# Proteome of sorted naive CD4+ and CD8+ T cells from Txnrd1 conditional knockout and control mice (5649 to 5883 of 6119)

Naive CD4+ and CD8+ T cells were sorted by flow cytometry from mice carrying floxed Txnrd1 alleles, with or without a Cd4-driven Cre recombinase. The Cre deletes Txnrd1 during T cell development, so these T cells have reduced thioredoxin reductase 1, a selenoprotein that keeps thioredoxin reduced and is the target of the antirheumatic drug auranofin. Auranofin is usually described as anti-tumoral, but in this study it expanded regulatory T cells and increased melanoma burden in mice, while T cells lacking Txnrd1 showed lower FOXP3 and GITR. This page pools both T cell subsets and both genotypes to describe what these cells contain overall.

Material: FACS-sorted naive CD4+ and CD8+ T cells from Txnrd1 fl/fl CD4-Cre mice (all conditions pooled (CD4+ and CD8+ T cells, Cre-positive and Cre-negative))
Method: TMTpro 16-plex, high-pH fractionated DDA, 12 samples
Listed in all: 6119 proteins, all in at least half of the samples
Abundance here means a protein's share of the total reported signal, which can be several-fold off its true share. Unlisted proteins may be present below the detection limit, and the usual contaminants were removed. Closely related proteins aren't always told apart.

BSD domain-containing protein 1 (Bsdc1) [Q80Y55]: 3.6 ppm; DNA polymerase subunit gamma-1 (Polg) [P54099]: 3.6 ppm; N-alpha-acetyltransferase 80 (Naa80) [Q9R123]: 3.6 ppm; Histocompatibility 2, M region locus 3 (H2-M3) [Q31093]: 3.6 ppm; Dedicator of cytokinesis protein 9 (Dock9) [Q8BIK4]: 3.5 ppm; Refilin-B (Rflnb) [Q5SVD0]: 3.5 ppm; Interleukin-1 receptor accessory protein (Il1rap) [Q61730]: 3.5 ppm; Scm-like with four MBT domains protein 1 (Sfmbt1) [Q9JMD1]: 3.5 ppm; PMS1 homolog 1, mismatch repair system component (Pms1) [Q8K119]: 3.5 ppm.
DENN domain-containing protein 10 (Dennd10) [Q9D8N2]: 3.5 ppm; Peroxisomal membrane protein PEX13 (Pex13) [Q9D0K1]: 3.5 ppm; Tensin-3 (Tns3) [Q5SSZ5]: 3.5 ppm; WD repeat-containing protein 20 (Wdr20) [Q3UWE6]: 3.4 ppm; Rotatin (Rttn) [Q8R4Y8]: 3.4 ppm; Tight junction-associated protein 1 (Tjap1) [Q9DCD5]: 3.4 ppm; E3 ubiquitin-protein ligase AMFR (Amfr) [Q9R049]: 3.4 ppm; Protein FAM118B (Fam118b) [Q8C569]: 3.4 ppm; Solute carrier family 37 (Glucose-6-phosphate transporter), member 4 (Slc37a4) [Q9D1F9]: 3.4 ppm.
GPI inositol-deacylase (Pgap1) [Q3UUQ7]: 3.4 ppm; Protein lin-9 homolog (Lin9) [Q8C735]: 3.4 ppm; Protein ABHD15 (Abhd15) [Q5F2F2]: 3.4 ppm; Histone-lysine N-methyltransferase 2C (Kmt2c) [Q8BRH4]: 3.4 ppm; Steroid hormone receptor ERR1 (Esrra) [O08580]: 3.4 ppm; Transcription factor JunD (Jund) [P15066]: 3.4 ppm; E3 ubiquitin-protein ligase COP1 (Cop1) [Q9R1A8]: 3.4 ppm; Phosphomannomutase 1 (Pmm1) [O35621]: 3.4 ppm; Protein-L-isoaspartate O-methyltransferase domain-containing protein 2 (Pcmtd2) [Q8BHD8]: 3.4 ppm.
Deoxyhypusine synthase (Dhps) [Q3TXU5]: 3.4 ppm; Mitochondrial inner membrane protein Mpv17 (Mpv17) [P19258]: 3.3 ppm; Endothelin-converting enzyme 1 (Ece1) [Q4PZA2]: 3.3 ppm; Protein phosphatase 1L (Ppm1l) [Q8BHN0]: 3.3 ppm; Peroxisomal ATPase PEX6 (Pex6) [Q99LC9]: 3.3 ppm; BLOC-1-related complex subunit 6 (Borcs6) [Q9D6W8]: 3.3 ppm; TNF receptor-associated factor 4 (Traf4) [Q61382]: 3.3 ppm; Polyamine deacetylase HDAC10 (Hdac10) [Q6P3E7]: 3.3 ppm; Interferon-related developmental regulator 1 (Ifrd1) [P19182]: 3.3 ppm.
Protein Aster-B (Gramd1b) [Q80TI0]: 3.3 ppm; DNA polymerase lambda (Poll) [Q9QXE2]: 3.2 ppm; Long-chain fatty acid transport protein 1 (Slc27a1) [Q60714]: 3.2 ppm; Protein ARK2N (Ark2n) [Q8BH50]: 3.2 ppm; Zinc finger FYVE domain-containing protein 1 (Zfyve1) [Q810J8]: 3.2 ppm; Tumor necrosis factor alpha-induced protein 3 (Tnfaip3) [Q60769]: 3.2 ppm; Glycosylated lysosomal membrane protein (Glmp) [Q9JHJ3]: 3.2 ppm; Zinc finger protein with KRAB and SCAN domains 3 (Zkscan3) [Q91VW9]: 3.2 ppm; Little elongation complex subunit 2 (Ice2) [Q3UZ18]: 3.2 ppm.
INO80 complex subunit D (Ino80d) [Q66JY2]: 3.2 ppm; Transcription factor MafG (Mafg) [O54790]: 3.2 ppm; TRIO and F-actin-binding protein (Triobp) [Q99KW3]: 3.2 ppm; FAST kinase domain-containing protein 5, mitochondrial (Fastkd5) [Q7TMV3]: 3.2 ppm; GrpE protein homolog 2, mitochondrial (Grpel2) [O88396]: 3.2 ppm; DALR anticodon-binding domain-containing protein 3 (Dalrd3) [Q6PJN8]: 3.2 ppm; EH domain-binding protein 1-like protein 1 (Ehbp1l1) [Q99MS7]: 3.2 ppm; Plexin-D1 (Plxnd1) [Q3UH93]: 3.2 ppm; tRNA-splicing endonuclease subunit Sen54 (Tsen54) [Q8C2A2]: 3.2 ppm.
Mediator of RNA polymerase II transcription subunit 7 (Med7) [Q9CZB6]: 3.2 ppm; Inactive tyrosine-protein kinase 7 (Ptk7) [Q8BKG3]: 3.1 ppm; Pleckstrin homology domain-containing family A member 1 (Plekha1) [Q8BUL6]: 3.1 ppm; Interferon-inducible double-stranded RNA-dependent protein kinase activator A (Prkra) [Q9WTX2]: 3.1 ppm; Heat shock factor-binding protein 1 (Hsbp1) [Q9CQZ1]: 3.1 ppm; RWD domain-containing protein 1 (Rwdd1) [Q9CQK7]: 3.1 ppm; Mdm2-binding protein (Mtbp) [Q8BJS8]: 3.1 ppm; Glycogen phosphorylase, liver form (Pygl) [Q9ET01]: 3.1 ppm; DENN domain-containing protein 11 (Dennd11) [Q3UHG7]: 3.1 ppm.
Checkpoint protein HUS1 (Hus1) [Q8BQY8]: 3.1 ppm; ATP-binding cassette sub-family C member 5 (Abcc5) [Q9R1X5]: 3.1 ppm; TBC1 domain family, member 22B (Tbc1d22b) [Q80VE5]: 3.1 ppm; Ragulator complex protein LAMTOR5 (Lamtor5) [Q9D1L9]: 3.1 ppm; AP-5 complex subunit zeta-1 (Ap5z1) [Q3U829]: 3.1 ppm; ZZ-type zinc finger-containing protein 3 (Zzz3) [Q6KAQ7]: 3.1 ppm; Exocyst complex component 6B (Exoc6b) [A6H5Z3]: 3 ppm; Anaphase-promoting complex subunit 10 (Anapc10) [Q8K2H6]: 3 ppm; Serine/threonine-protein kinase DCLK2 (Dclk2) [Q6PGN3]: 3 ppm.
Protein DENND6A (Dennd6a) [Q8BH65]: 3 ppm; AF4/FMR2 family member 1 (Aff1) [O88573]: 3 ppm; Transmembrane protein 131-like (Tmem131l) [Q3U3D7]: 3 ppm; Non-receptor tyrosine-protein kinase TYK2 (Tyk2) [Q9R117]: 3 ppm; Torsin-1A-interacting protein 2 (Tor1aip2) [Q8BYU6]: 3 ppm; Regulator of telomere elongation helicase 1 (Rtel1) [Q0VGM9]: 3 ppm; Protein Mis18-alpha (Mis18a) [Q9CZJ6]: 3 ppm; Serine/threonine-protein kinase RIO3 (Riok3) [Q9DBU3]: 3 ppm; Centromere protein N (Cenpn) [Q9CZW2]: 3 ppm.
Phosphorylase b kinase regulatory subunit beta (Phkb) [Q7TSH2]: 3 ppm; Transmembrane protein 131 (Tmem131) [O70472]: 3 ppm; Esterase OVCA2 (Ovca2) [Q9D7E3]: 2.9 ppm; SWI/SNF-related matrix-associated actin-dependent regulator of chromatin subfamily E member 1-related (Hmg20b) [Q9Z104]: 2.9 ppm; Cyclin-Y (Ccny) [Q8BGU5]: 2.9 ppm; Coiled-coil domain-containing protein 50 (Ccdc50) [Q810U5]: 2.9 ppm; Pyridoxine-5'-phosphate oxidase (Pnpo) [Q91XF0]: 2.9 ppm; Zinc finger CCCH type containing 7 A (Zc3h7a) [E9PWW6]: 2.9 ppm; Transcriptional activator Myb (Myb/Mybl1) [P06876]: 2.9 ppm.
UDP-glucuronosyltransferase 1A7 (Ugt1a7/Ugt1a9/Ugt1a6) [Q6ZQM8]: 2.9 ppm; Protein TANC1 (Tanc1) [Q0VGY8]: 2.9 ppm; Death domain-containing protein CRADD (Cradd) [O88843]: 2.9 ppm; Glutamyl-tRNA(Gln) amidotransferase subunit C, mitochondrial (Gatc) [Q8CBY0]: 2.9 ppm; Ribosome quality control complex subunit TCF25 (Tcf25) [Q8R3L2]: 2.9 ppm; RB1-inducible coiled-coil protein 1 (Rb1cc1) [Q9ESK9]: 2.9 ppm; Sphingosine kinase 2 (Sphk2) [Q9JIA7]: 2.9 ppm; Protein cramped-like (Cramp1) [Q6PG95]: 2.9 ppm; Carbonyl reductase [NADPH] 2 (Cbr2) [P08074]: 2.9 ppm.
G protein-regulated inducer of neurite outgrowth 3 (Gprin3) [Q8BWS5]: 2.9 ppm; Rho GTPase-activating protein 19 (Arhgap19) [Q8BRH3]: 2.9 ppm; Ubiquitin-associated protein 1 (Ubap1) [Q8BH48]: 2.8 ppm; Acyl-coenzyme A diphosphatase NUDT19 (Nudt19) [P11930]: 2.8 ppm; Oxysterol-binding protein-related protein 2 (Osbpl2) [Q8BX94]: 2.8 ppm; E3 ubiquitin-protein ligase TRIM11 (Trim11) [Q99PQ2]: 2.8 ppm; Histone-lysine N-methyltransferase, H3 lysine-79 specific (Dot1l) [Q6XZL8]: 2.8 ppm; Histidine protein methyltransferase 1 homolog (Mettl18) [Q9CZ09]: 2.8 ppm; Ectopic P granules protein 5 homolog (Epg5) [Q80TA9]: 2.8 ppm.
Deubiquitinase MYSM1 (Mysm1) [Q69Z66]: 2.8 ppm; Low density lipoprotein receptor adapter protein 1 (Ldlrap1) [Q8C142]: 2.8 ppm; DNA-directed RNA polymerase III subunit RPC9 (Crcp) [O35427]: 2.7 ppm; BTB/POZ domain-containing protein 1 (Btbd1) [P58544]: 2.7 ppm; MAP3K12-binding inhibitory protein 1 (Mbip) [Q99LQ1]: 2.7 ppm; G1/S-specific cyclin-D3 (Ccnd3) [P30282]: 2.7 ppm; Tonsoku-like protein (Tonsl) [Q6NZL6]: 2.7 ppm; OTU domain-containing protein 5 (Otud5) [Q3U2S4]: 2.7 ppm; SH2B adapter protein 1 (Sh2b1) [Q91ZM2]: 2.7 ppm.
Oxysterol-binding protein (Osbpl7) [A2A716]: 2.7 ppm; Sortilin-related receptor (Sorl1) [O88307]: 2.7 ppm; H-2 class I histocompatibility antigen, Q8 alpha chain (H2-Q8) [P14430]: 2.7 ppm; Death-associated protein kinase 3 (Dapk3) [O54784]: 2.7 ppm; Phospholipase DDHD1 (Ddhd1) [Q80YA3]: 2.7 ppm; Fumarylacetoacetase (Fah) [P35505]: 2.7 ppm; Palmitoyltransferase ZDHHC3 (Zdhhc3) [Q8R173]: 2.6 ppm; RILP-like protein 2 (Rilpl2) [Q99LE1]: 2.6 ppm; Nuclear transcription factor, X-box binding-like 1 (Nfxl1) [E9Q8I7]: 2.6 ppm.
Triacylglycerol hydrolase DDHD2 (Ddhd2) [Q80Y98]: 2.6 ppm; Mitogen-activated protein kinase kinase kinase 3 (Map3k3) [Q61084]: 2.6 ppm; WD repeat domain-containing protein 83 (Wdr83) [Q9DAJ4]: 2.6 ppm; NGFI-A-binding protein 1 (Nab1) [Q61122]: 2.6 ppm; Zinc finger and SCAN domain containing 22 (Zscan22) [Q8BGS5]: 2.6 ppm; Neurofibromin (Nf1) [Q04690]: 2.6 ppm; Selenocysteine insertion sequence-binding protein 2-like (Secisbp2l) [Q6A098]: 2.6 ppm; Integral membrane protein 2B (Itm2b) [O89051]: 2.6 ppm; Cyclin-C (Ccnc) [Q62447]: 2.6 ppm.
Nucleoside diphosphate-linked moiety X motif 6 (Nudt6) [Q8CH40]: 2.6 ppm; Sorting nexin-25 (Snx25) [Q3ZT31]: 2.6 ppm; 2-methoxy-6-polyprenyl-1,4-benzoquinol methylase, mitochondrial (Coq5) [Q9CXI0]: 2.6 ppm; CXXC-type zinc finger protein 5 (Cxxc5) [Q91WA4]: 2.6 ppm; DnaJ homolog subfamily B member 4 (Dnajb4) [Q9D832]: 2.6 ppm; GTPase Era, mitochondrial (Eral1) [Q9CZU4]: 2.5 ppm; Pentatricopeptide repeat-containing protein 1, mitochondrial (Ptcd1) [Q8C2E4]: 2.5 ppm; tRNA-dihydrouridine(20a/20b) synthase [NAD(P)+]-like (Dus4l) [Q32M08]: 2.5 ppm; Pre-B-cell leukemia transcription factor-interacting protein 1 (Pbxip1) [Q3TVI8]: 2.5 ppm.
Glycogen debranching enzyme (Agl) [F8VPN4]: 2.5 ppm; Tetratricopeptide repeat protein 17 (Ttc17) [E9PVB5]: 2.5 ppm; Spindle assembly abnormal protein 6 homolog (Sass6) [Q80UK7]: 2.5 ppm; Bridge-like lipid transfer protein family member 3B (Bltp3b) [A2RSJ4]: 2.5 ppm; Pleckstrin homology domain-containing family A member 7 (Plekha7) [Q3UIL6]: 2.5 ppm; Sterol regulatory element-binding protein cleavage-activating protein (Scap) [Q6GQT6]: 2.5 ppm; Immunoglobulin J chain (Jchain) [P01592]: 2.5 ppm; Adenosine 3'-phospho 5'-phosphosulfate transporter 1 (Slc35b2) [Q91ZN5]: 2.5 ppm; Tetratricopeptide repeat protein 39B (Ttc39b) [Q8BYY4]: 2.5 ppm.
Autophagy-related protein 2 homolog A (Atg2a) [Q6P4T0]: 2.5 ppm; Zinc finger and BTB domain-containing protein 20 (Zbtb20) [Q8K0L9]: 2.5 ppm; Cytoskeleton-associated protein 2-like (Ckap2l) [Q7TS74]: 2.5 ppm; T-cell receptor beta chain V region A20.2.25 (Trbv5) [P06321]: 2.5 ppm; Complement C3 (C3) [P01027]: 2.5 ppm; Ankyrin repeat domain-containing protein 27 (Ankrd27) [Q3UMR0]: 2.5 ppm; Motile sperm domain-containing protein 3 (Mospd3) [Q8BGG6]: 2.5 ppm; Protein CBFA2T3 (Cbfa2t3) [O54972]: 2.4 ppm; Amyloid protein-binding protein 2 (Appbp2) [Q9DAX9]: 2.4 ppm.
S-phase kinase-associated protein 2 (Skp2) [Q9Z0Z3]: 2.4 ppm; PHD finger protein 21A (Phf21a) [Q6ZPK0]: 2.4 ppm; Profilin-2 (Pfn2) [Q9JJV2]: 2.4 ppm; Small vasohibin-binding protein (Svbp) [Q99LQ4]: 2.4 ppm; ADP-ribosylation factor GTPase-activating protein 3 (Arfgap3) [Q9D8S3]: 2.4 ppm; Ladinin-1 (Lad1) [P57016]: 2.4 ppm; Reticulophagy regulator 2 (Retreg2) [Q6NS82]: 2.4 ppm; Aldehyde dehydrogenase, cytosolic 1 (Aldh1a7) [O35945]: 2.4 ppm; Arf-GAP with GTPase, ANK repeat and PH domain-containing protein 3 (Agap3) [Q8VHH5]: 2.4 ppm.
Mitochondrial adenyl nucleotide antiporter SLC25A23 (Slc25a23) [Q6GQS1]: 2.3 ppm; Ubiquitin-like protein 3 (Ubl3) [Q9Z2M6]: 2.3 ppm; Ubiquitin carboxyl-terminal hydrolase 33 (Usp33) [Q8R5K2]: 2.3 ppm; Ankyrin repeat and BTB/POZ domain-containing protein 2 (Abtb2) [Q7TQI7]: 2.3 ppm; Protein Niban 2 (Niban2) [Q8R1F1]: 2.3 ppm; ATP-binding cassette sub-family B member 6 (Abcb6) [Q9DC29]: 2.3 ppm; Calpain-7 (Capn7) [Q9R1S8]: 2.3 ppm; Cytochrome c oxidase assembly protein COX11, mitochondrial (Cox11) [Q6P8I6]: 2.3 ppm; Deoxyribonuclease TATDN1 (Tatdn1) [Q6P8M1]: 2.3 ppm.
Ectonucleoside triphosphate diphosphohydrolase 1 (Entpd1) [P55772]: 2.3 ppm; Ras GTPase-activating protein 4 (Rasa4) [Q6PFQ7]: 2.3 ppm; Inverted formin-2 (Inf2) [Q0GNC1]: 2.3 ppm; Myosin-10 (Myh10) [Q61879]: 2.3 ppm; Guanine nucleotide exchange factor VAV2 (Vav2) [Q60992]: 2.3 ppm; Biotinidase (Btd) [Q8CIF4]: 2.3 ppm; Transmembrane and coiled-coil domain-containing protein 4 (Tmco4) [Q91WU4]: 2.3 ppm; Kinesin-like protein KIF14 (Kif14) [L0N7N1]: 2.3 ppm; COP9 signalosome complex subunit 9 (Cops9) [Q3U898]: 2.3 ppm.
Serine/threonine-protein kinase Nek1 (Nek1) [P51954]: 2.3 ppm; Oxysterol-binding protein-related protein 3 (Osbpl3) [Q9DBS9]: 2.3 ppm; Manganese-dependent ADP-ribose/CDP-alcohol diphosphatase (Adprm) [Q99KS6]: 2.3 ppm; U3 small nucleolar RNA-associated protein 14 homolog B (Utp14b) [Q6EJB6]: 2.3 ppm; Protein UXT (Uxt) [Q9WTZ0]: 2.2 ppm; P2X purinoceptor 4 (P2rx4) [Q9JJX6]: 2.2 ppm; REST corepressor 3 (Rcor3) [Q6PGA0]: 2.2 ppm; Ribitol 5-phosphate transferase FKRP (Fkrp) [Q8CG64]: 2.2 ppm; Centromere protein M (Cenpm) [Q9CQA0]: 2.2 ppm.
tRNA-dihydrouridine(16/17) synthase [NAD(P)(+)]-like (Dus1l) [Q8C2P3]: 2.2 ppm; Mitochondrial coenzyme A diphosphatase NUDT8 (Nudt8) [Q9CR24]: 2.2 ppm; Leucine-zipper-like transcriptional regulator 1 (Lztr1) [Q9CQ33]: 2.2 ppm; Uncharacterized protein FAM241A (Fam241a) [Q9CZL2]: 2.2 ppm; TOM1-like protein 2 (Tom1l2) [Q5SRX1]: 2.2 ppm; Calcium-independent phospholipase A2-gamma (Pnpla8) [Q8K1N1]: 2.2 ppm; Ubiquitin carboxyl-terminal hydrolase 42 (Usp42) [B2RQC2]: 2.2 ppm; Syntaxin-11 (Stx11) [Q9D3G5]: 2.2 ppm; Bridge-like lipid transfer protein family member 2 (Bltp2) [Q5SYL3]: 2.2 ppm.
N-alpha-acetyltransferase 30 (Naa30) [Q8CES0]: 2.1 ppm; DNA polymerase kappa (Polk) [Q9QUG2]: 2.1 ppm; Calcium/calmodulin-dependent protein kinase type II subunit alpha (Camk2a) [P11798]: 2.1 ppm; DNA repair protein RAD51 homolog 4 (Rad51d) [O55230]: 2.1 ppm; Heat shock-related 70 kDa protein 2 (Hspa2) [P17156]: 2.1 ppm; Nuclear factor of activated T-cells 5 (Nfat5) [Q9WV30]: 2.1 ppm; RWD domain-containing protein 2B (Rwdd2b) [Q99M03]: 2.1 ppm; Interferon alpha/beta receptor 2 (Ifnar2) [O35664]: 2.1 ppm; Katanin p80 WD40 repeat-containing subunit B1 (Katnb1) [Q8BG40]: 2.1 ppm.
Uncharacterized protein C1orf50 homolog (Q5EBG8): 2 ppm; Vacuolar protein sorting 13D (Vps13d) [B1ART1]: 2 ppm; Nck-associated protein 1 (Nckap1) [P28660]: 2 ppm; AP-5 complex subunit beta-1 (Ap5b1) [Q3TAP4]: 2 ppm; Ras-related protein Rab-44 (Rab44) [Q8CB87]: 2 ppm; RING finger and SPRY domain-containing protein 1 (Rspry1) [Q8BVR6]: 2 ppm; DNA helicase MCM8 (Mcm8) [Q9CWV1]: 2 ppm; Polyphosphoinositide phosphatase (Fig4) [Q91WF7]: 2 ppm; Lysophospholipid acyltransferase LPCAT4 (Lpcat4) [Q6NVG1]: 2 ppm.
Volume-regulated anion channel subunit LRRC8A (Lrrc8a) [Q80WG5]: 2 ppm; Mast cell protease 8 (Mcpt8) [P43430]: 2 ppm; CST complex subunit TEN1 (Ten1) [Q9D7K2]: 2 ppm; Presenilin-1 (Psen1) [P49769]: 2 ppm; Insulin-like growth factor 2 mRNA-binding protein 3 (Igf2bp3) [Q9CPN8]: 2 ppm; H2-M beta 2 (H2-DMb2) [Q31099]: 2 ppm; Kynurenine 3-monooxygenase (Kmo) [Q91WN4]: 2 ppm; Transmembrane protein 143 (Tmem143) [Q8VD26]: 2 ppm; [F-actin]-monooxygenase MICAL3 (Mical3) [Q8CJ19]: 2 ppm.
Protein mono-ADP-ribosyltransferase PARP8 (Parp8) [Q3UD82]: 2 ppm.